## E3 ubiquitin protein ligase (RNF20), Gallus gallus

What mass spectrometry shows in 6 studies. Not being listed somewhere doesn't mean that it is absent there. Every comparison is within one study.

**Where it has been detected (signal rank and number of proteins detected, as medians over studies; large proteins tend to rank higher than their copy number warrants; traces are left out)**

- bursa of Fabricius (Gallus gallus with Reticuloendotheliosis virus); rank 1400 of 5600 (1 study)
- DT40 cells; rank 1400 of 5100 (2 studies, 940 to 1800)
- chondrogenic micromass culture; rank 2000 of 5900 (1 study)
- midbrain; rank 3100 of 5800 (1 study)

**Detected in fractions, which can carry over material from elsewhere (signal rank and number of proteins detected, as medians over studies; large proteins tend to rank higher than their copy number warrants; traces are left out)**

- DT40 cells, chromatin; rank 420 of 4200 (1 study)

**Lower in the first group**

- day 15 vs day 1 of chondrogenic culture, in chondrogenic micromass cultures from chicken embryonic limb bud chondroprogenitor cells: 1.5× (n=3)

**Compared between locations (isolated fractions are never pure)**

- migrasomes (collagen) vs cell body, in Gallus gallus embryo cells: 2× lower (n=3)
- migrasomes (trypsin) vs cell body, in Gallus gallus embryo cells: 1.7× lower (n=2)